== Chlorocebus sabaeus PRPF38B (Pre-mRNA processing factor 38B) [A0A0D9S6K8] ==

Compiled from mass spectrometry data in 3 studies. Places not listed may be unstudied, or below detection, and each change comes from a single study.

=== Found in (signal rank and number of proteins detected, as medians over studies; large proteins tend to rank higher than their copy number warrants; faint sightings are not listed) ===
• Vero E6 cells (Chlorocebus sabaeus with Severe acute respiratory syndrome coronavirus 2) | #1500 of 5200 (2 studies, 480 to 2600)
• Vero E6 cells | #1700 of 5100 (2 studies, 930 to 2500)
• COS-7 cells | #2700 of 7900 (1 study)